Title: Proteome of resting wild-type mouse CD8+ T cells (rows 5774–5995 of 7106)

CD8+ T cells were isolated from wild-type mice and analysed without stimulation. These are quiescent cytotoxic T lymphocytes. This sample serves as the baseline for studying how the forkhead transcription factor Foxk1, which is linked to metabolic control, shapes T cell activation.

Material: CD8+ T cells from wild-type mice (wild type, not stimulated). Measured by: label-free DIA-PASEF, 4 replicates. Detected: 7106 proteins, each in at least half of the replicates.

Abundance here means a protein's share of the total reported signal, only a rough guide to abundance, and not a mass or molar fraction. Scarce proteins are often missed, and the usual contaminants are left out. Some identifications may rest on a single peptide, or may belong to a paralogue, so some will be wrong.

rank,gene_name,protein_name,abundance (ppm),found_in
5774,Irf1,Interferon regulatory factor 1,9.9,4/4
5775,Lama1,Laminin subunit alpha-1,9.9,2/4
5776,Zmat5,Zinc finger matrin-type protein 5,9.9,4/4
5777,Tubgcp5,Gamma-tubulin complex component 5,9.9,4/4
5778,Cox11,"Cytochrome c oxidase assembly protein COX11, mitochondrial",9.9,4/4
5779,Mcm8,DNA helicase MCM8,9.9,2/4
5780,Rab28,Ras-related protein Rab-28,9.9,4/4
5781,Arg1,Arginase-1,9.8,3/4
5782,Psmb5,Proteasome subunit beta type-5,9.8,4/4
5783,Fchsd2,F-BAR and double SH3 domains protein 2,9.8,4/4
5784,Polg2,DNA polymerase subunit gamma-2,9.8,4/4
5785,Acad11,Acyl-CoA dehydrogenase family member 11,9.8,4/4
5786,Abcc4,ATP-binding cassette sub-family C member 4,9.8,4/4
5787,Scai,Protein SCAI,9.8,4/4
5788,Slc25a19,Mitochondrial thiamine pyrophosphate carrier,9.8,4/4
5789,Cpq,Carboxypeptidase Q,9.8,4/4
5790,Map3k4,Mitogen-activated protein kinase kinase kinase 4,9.8,4/4
5791,Mtss1,Protein MTSS 1,9.8,4/4
5792,Ctso,Cathepsin O,9.7,3/4
5793,Ttpal,Alpha-tocopherol transfer protein-like,9.7,4/4
5794,Mettl9,Protein-L-histidine N-pros-methyltransferase,9.7,4/4
5795,Haus2,HAUS augmin-like complex subunit 2,9.7,4/4
5796,Cnst,Consortin,9.7,4/4
5797,Ddhd2,Triacylglycerol hydrolase DDHD2,9.7,4/4
5798,Rlim,E3 ubiquitin-protein ligase RLIM,9.7,4/4
5799,Tmem126b,"Complex I assembly factor TMEM126B, mitochondrial",9.7,3/4
5800,Tnrc6c,Trinucleotide repeat-containing gene 6C protein,9.7,4/4
5801,Creg1,Protein CREG1,9.7,4/4
5802,Pitpnm2,Membrane-associated phosphatidylinositol transfer protein 2,9.7,4/4
5803,Ung,Uracil-DNA glycosylase,9.7,4/4
5804,Scaper,S phase cyclin A-associated protein in the ER,9.7,4/4
5805,Lyz2,Lysozyme C-2,9.7,4/4
5806,Yeats2,YEATS domain-containing protein 2,9.7,4/4
5807,Tank,TRAF family member-associated Nf-kappa B activator,9.7,4/4
5808,Ankrd40,Ankyrin repeat domain-containing protein 40,9.7,4/4
5809,Mturn,Maturin,9.7,4/4
5810,Impact,Protein IMPACT,9.6,4/4
5811,Srf,Serum response factor,9.6,4/4
5812,Trim8,E3 ubiquitin-protein ligase TRIM8,9.6,4/4
5813,Kif16b,Kinesin-like protein KIF16B,9.6,4/4
5814,Usp12,Ubiquitin carboxyl-terminal hydrolase 12,9.6,4/4
5815,Rbis,Ribosomal biogenesis factor,9.6,4/4
5816,Zer1,Protein zer-1 homolog,9.6,4/4
5817,Ciao2b,Cytosolic iron-sulfur assembly component 2B,9.6,3/4
5818,Gpam,"Glycerol-3-phosphate acyltransferase 1, mitochondrial",9.6,4/4
5819,Nhej1,Non-homologous end-joining factor 1,9.6,4/4
5820,Nmnat3,Nicotinamide/nicotinic acid mononucleotide adenylyltransferase 3,9.6,4/4
5821,Mrps18a,Large ribosomal subunit protein mL66,9.5,3/4
5822,Polr2f,"DNA-directed RNA polymerases I, II, and III subunit RPABC2",9.5,3/4
5823,Tfdp1,Transcription factor Dp-1,9.5,4/4
5824,Slc12a4,Solute carrier family 12 member 4,9.5,4/4
5825,Arfip2,Arfaptin-2,9.5,4/4
5826,Nt5dc3,5'-nucleotidase domain-containing protein 3,9.5,4/4
5827,Jmy,Junction-mediating and -regulatory protein,9.5,4/4
5828,Inpp5f,Phosphatidylinositide phosphatase SAC2,9.5,4/4
5829,Pfkfb4,"6-phosphofructo-2-kinase/fructose-2,6-bisphosphatase 4",9.5,3/4
5830,Scamp1,Secretory carrier-associated membrane protein 1,9.5,4/4
5831,Irf7,Interferon regulatory factor 7,9.5,4/4
5832,Il6ra,Interleukin-6 receptor subunit alpha,9.5,4/4
5833,Rilpl2,RILP-like protein 2,9.5,4/4
5834,Fbxl17,F-box/LRR-repeat protein 17,9.5,3/4
5835,Nfkbia,NF-kappa-B inhibitor alpha,9.5,4/4
5836,Marcks,Myristoylated alanine-rich C-kinase substrate,9.5,4/4
5837,Adh1,Alcohol dehydrogenase 1,9.5,4/4
5838,Vps13d,Vacuolar protein sorting 13D,9.5,4/4
5839,Il27ra,Interleukin-27 receptor subunit alpha,9.4,4/4
5840,Chchd7,Coiled-coil-helix-coiled-coil-helix domain-containing protein 7,9.4,4/4
5841,Mapre2,Microtubule-associated protein RP/EB family member 2,9.4,4/4
5842,Naa20,N-alpha-acetyltransferase 20,9.4,4/4
5843,Stard3,StAR-related lipid transfer protein 3,9.4,4/4
5844,N4bp2l2,NEDD4-binding protein 2-like 2,9.4,4/4
5845,Gorasp1,Golgi reassembly-stacking protein 1,9.4,4/4
5846,Mzb1,Marginal zone B- and B1-cell-specific protein,9.4,4/4
5847,Cyth2,Cytohesin-2,9.4,4/4
5848,Ints15,Integrator complex subunit 15,9.4,4/4
5849,Eno2,Gamma-enolase,9.4,4/4
5850,Rnf214,RING finger protein 214,9.4,4/4
5851,Acsl1,Long-chain-fatty-acid--CoA ligase 1,9.4,4/4
5852,Slc9a9,Sodium/hydrogen exchanger 9,9.4,4/4
5853,Nt5e,5'-nucleotidase,9.4,4/4
5854,Maml2,Mastermind like transcriptional coactivator 2,9.4,4/4
5855,Phf11b,PHD finger protein 11B,9.3,4/4
5856,P4ha1,Prolyl 4-hydroxylase subunit alpha-1,9.3,4/4
5857,Aebp2,Zinc finger protein AEBP2,9.3,3/4
5858,Cfap298,Cilia- and flagella-associated protein 298,9.3,4/4
5859,Acbd6,Acyl-CoA-binding domain-containing protein 6,9.3,4/4
5860,Znf260,Zinc finger protein 260,9.3,4/4
5861,Ttf2,Transcription termination factor 2,9.3,4/4
5862,Gpsm1,G-protein-signaling modulator 1,9.3,4/4
5863,Taf11,Transcription initiation factor TFIID subunit 11,9.3,4/4
5864,Appl2,DCC-interacting protein 13-beta,9.3,4/4
5865,Scpep1,Retinoid-inducible serine carboxypeptidase,9.3,4/4
5866,Slc29a1,Equilibrative nucleoside transporter 1,9.3,4/4
5867,Nadsyn1,Glutamine-dependent NAD(+) synthetase,9.3,4/4
5868,Itga2b,Integrin alpha-IIb,9.3,4/4
5869,Ssbp4,Single stranded DNA binding protein 4,9.3,4/4
5870,Zscan21,Zinc finger and SCAN domain-containing protein 21,9.3,3/4
5871,Gm20431,Predicted gene 20431,9.2,4/4
5872,Tbc1d20,TBC1 domain family member 20,9.2,4/4
5873,Tmem134,Transmembrane protein 134,9.2,4/4
5874,Fmo2,Dimethylaniline monooxygenase [N-oxide-forming] 2,9.2,3/4
5875,Chd7,Chromodomain-helicase-DNA-binding protein 7,9.2,4/4
5876,Ryr1,Ryanodine receptor 1,9.2,4/4
5877,1810024B03Rik,RIKEN cDNA 1810024B03 gene,9.2,2/4
5878,Tatdn2,TatD DNase domain containing 2,9.2,4/4
5879,Bach1,Transcription regulator protein BACH1,9.2,4/4
5880,Axdnd1,Axonemal dynein light chain domain-containing protein 1,9.2,2/4
5881,Ncoa1,Nuclear receptor coactivator 1,9.1,4/4
5882,D3Ertd751e,UPF0462 protein C4orf33 homolog,9.1,4/4
5883,Fbxl14,F-box/LRR-repeat protein 14,9.1,4/4
5884,Srebf2,Sterol regulatory element-binding protein 2,9.1,4/4
5885,Cfl2,Cofilin-2,9.1,4/4
5886,Cep162,Centrosomal protein of 162 kDa,9.1,3/4
5887,A630001G21Rik,RIKEN cDNA A630001G21 gene,9.1,4/4
5888,Naa80,N-alpha-acetyltransferase 80,9.1,4/4
5889,Gdap2,Ganglioside-induced differentiation-associated protein 2,9.1,4/4
5890,Otud3,OTU domain-containing protein 3,9.1,4/4
5891,Znhit1,Zinc finger HIT domain-containing protein 1,9.1,4/4
5892,Sh3bp2,SH3 domain-binding protein 2,9.1,4/4
5893,Snapc5,snRNA-activating protein complex subunit 5,9.1,3/4
5894,Cfap36,Cilia- and flagella-associated protein 36,9.1,4/4
5895,Tmed1,Transmembrane emp24 domain-containing protein 1,9.1,4/4
5896,Ift25,Intraflagellar transport protein 25 homolog,9.1,4/4
5897,Tefm,"Transcription elongation factor, mitochondrial",9.1,4/4
5898,Zdhhc5,Palmitoyltransferase ZDHHC5,9,4/4
5899,Kdm5c,Lysine-specific demethylase 5C,9,4/4
5900,Tigd2,Tigger transposable element-derived protein 2,9,4/4
5901,Aggf1,Angiogenic factor with G patch and FHA domains 1,9,4/4
5902,Pex19,Peroxisomal biogenesis factor 19,9,4/4
5903,F8a1,40-kDa huntingtin-associated protein,9,4/4
5904,Zfp84,Zinc finger protein 84,9,4/4
5905,Gpn3,GPN-loop GTPase 3,9,4/4
5906,Rtn4ip1,"NAD(P)H oxidoreductase RTN4IP1, mitochondrial",9,4/4
5907,Zbtb45,Zinc finger and BTB domain-containing protein 45,9,4/4
5908,Tcf3,Transcription factor 3,8.9,4/4
5909,Derl2,Derlin-2,8.9,4/4
5910,Rccd1,RCC1 domain-containing protein 1,8.9,3/4
5911,Ap3s2,AP-3 complex subunit sigma-2,8.9,4/4
5912,Plpp6,Polyisoprenoid diphosphate/phosphate phosphohydrolase PLPP6,8.9,4/4
5913,Atxn1l,Ataxin-1-like,8.9,4/4
5914,Ccne1,G1/S-specific cyclin-E1,8.9,4/4
5915,Oxnad1,Oxidoreductase NAD-binding domain-containing protein 1,8.9,4/4
5916,Zdhhc6,Palmitoyltransferase ZDHHC6,8.9,4/4
5917,Obi1,ORC ubiquitin ligase 1,8.9,4/4
5918,Gan,Gigaxonin,8.9,4/4
5919,Trit1,tRNA dimethylallyltransferase,8.9,4/4
5920,Zhx3,Zinc fingers and homeoboxes protein 3,8.8,4/4
5921,Lyrm7,Complex III assembly factor LYRM7,8.8,4/4
5922,Ap5s1,"Adaptor-related protein 5 complex, sigma 1 subunit",8.8,4/4
5923,Uxt,Protein UXT,8.8,3/4
5924,Kmt5a,N-lysine methyltransferase KMT5A,8.8,4/4
5925,Tdrkh,Tudor and KH domain-containing protein,8.8,4/4
5926,Q9CRW3,UPF0538 protein C2orf76 homolog,8.8,4/4
5927,Nudt4,Diphosphoinositol polyphosphate phosphohydrolase 2,8.8,4/4
5928,Nr1h2,Oxysterols receptor LXR-beta,8.8,4/4
5929,Lrrc20,Leucine-rich repeat-containing protein 20,8.8,3/4
5930,Cd7,T-cell antigen CD7,8.8,4/4
5931,Isoc2b,Isochorismatase domain-containing protein 2B,8.8,4/4
5932,Recql5,ATP-dependent DNA helicase Q5,8.8,4/4
5933,Ubac1,Ubiquitin-associated domain-containing protein 1,8.8,4/4
5934,Arnt,Aryl hydrocarbon receptor nuclear translocator,8.8,4/4
5935,Cstpp1,Centriolar satellite-associated tubulin polyglutamylase complex regulator 1,8.8,3/4
5936,Zbtb40,Zinc finger and BTB domain containing 40,8.8,4/4
5937,Rex1bd,Required for excision 1-B domain-containing protein,8.8,4/4
5938,Alkbh8,tRNA (carboxymethyluridine(34)-5-O)-methyltransferase ALKBH8,8.7,4/4
5939,Mnt,Max-binding protein MNT,8.7,4/4
5940,Mme,Neprilysin,8.7,2/4
5941,Timm8b,Mitochondrial import inner membrane translocase subunit Tim8 B,8.7,4/4
5942,Bfar,Bifunctional apoptosis regulator,8.7,4/4
5943,Pip5k1c,Phosphatidylinositol 4-phosphate 5-kinase type-1 gamma,8.7,4/4
5944,Tubb2b,Tubulin beta-2B chain,8.7,4/4
5945,Kif7,Kinesin family member 7,8.7,3/4
5946,Nlrc3,Protein NLRC3,8.7,4/4
5947,Colgalt1,Procollagen galactosyltransferase 1,8.7,4/4
5948,Atg101,Autophagy-related protein 101,8.7,4/4
5949,Lmtk2,Serine/threonine-protein kinase LMTK2,8.7,4/4
5950,Mettl23,Histone-arginine methyltransferase METTL23,8.7,4/4
5951,Styx,Serine/threonine/tyrosine-interacting protein,8.7,3/4
5952,Ccdc91,Coiled-coil domain-containing protein 91,8.6,4/4
5953,Grsf1,G-rich sequence factor 1,8.6,4/4
5954,Pyroxd1,Pyridine nucleotide-disulfide oxidoreductase domain-containing protein 1,8.6,3/4
5955,Triobp,TRIO and F-actin-binding protein,8.6,4/4
5956,Jmjd6,Bifunctional arginine demethylase and lysyl-hydroxylase JMJD6,8.6,4/4
5957,Gprin3,G protein-regulated inducer of neurite outgrowth 3,8.6,4/4
5958,Dgke,Diacylglycerol kinase epsilon,8.6,4/4
5959,Snapc4,"Small nuclear RNA activating complex, polypeptide 4",8.5,4/4
5960,Poc1a,POC1 centriolar protein homolog A,8.5,4/4
5961,Fam193a,"Family with sequence homology 193, member A",8.5,4/4
5962,Ing3,Inhibitor of growth protein 3,8.5,4/4
5963,Atp9b,Probable phospholipid-transporting ATPase IIB,8.5,4/4
5964,Itgav,Integrin alpha-V,8.5,4/4
5965,Tmem65,Transmembrane protein 65,8.5,4/4
5966,Gstp2,Glutathione S-transferase P 2,8.5,4/4
5967,Zkscan3,Zinc finger protein with KRAB and SCAN domains 3,8.5,4/4
5968,Zfp217,Zinc finger protein 217,8.5,4/4
5969,Gata3,Trans-acting T-cell-specific transcription factor GATA-3,8.5,4/4
5970,Erlec1,Endoplasmic reticulum lectin 1,8.5,4/4
5971,Cnrip1,CB1 cannabinoid receptor-interacting protein 1,8.5,4/4
5972,Clk2,Dual specificity protein kinase CLK2,8.5,3/4
5973,Sinhcaf,SIN3-HDAC complex-associated factor,8.5,4/4
5974,Gnb4,Guanine nucleotide-binding protein subunit beta-4,8.5,4/4
5975,Slc4a2,Anion exchange protein 2,8.4,4/4
5976,Tsen15,tRNA splicing endonuclease subunit 15,8.4,4/4
5977,Snx30,Sorting nexin-30,8.4,4/4
5978,Col6a1,Collagen alpha-1(VI) chain,8.4,4/4
5979,Mzt2,Mitotic-spindle organizing protein 2,8.4,4/4
5980,Foxk2,Forkhead box protein K2,8.4,4/4
5981,Nhlrc3,NHL repeat-containing protein 3,8.4,4/4
5982,Telo2,Telomere length regulation protein TEL2 homolog,8.4,4/4
5983,Rp2,Protein XRP2,8.4,4/4
5984,Vps8,Vacuolar protein sorting-associated protein 8 homolog,8.4,4/4
5985,Adam17,Disintegrin and metalloproteinase domain-containing protein 17,8.4,4/4
5986,Lyz1,Lysozyme C-1,8.3,4/4
5987,Fbxl6,F-box/LRR-repeat protein 6,8.3,4/4
5988,Mettl15,12S rRNA N(4)-cytidine methyltransferase METTL15,8.3,4/4
5989,Wwox,WW domain-containing oxidoreductase,8.3,4/4
5990,Znf280d,Zinc finger protein 280D,8.3,4/4
5991,Nagk,N-acetyl-D-glucosamine kinase,8.3,4/4
5992,Fbrs,Fibrosin,8.3,4/4
5993,Rab39a,Ras-related protein Rab-39A,8.3,2/4
5994,Vcpkmt,Protein N-lysine methyltransferase METTL21D,8.3,4/4
5995,Fam120c,Constitutive coactivator of PPAR-gamma-like protein 2,8.3,4/4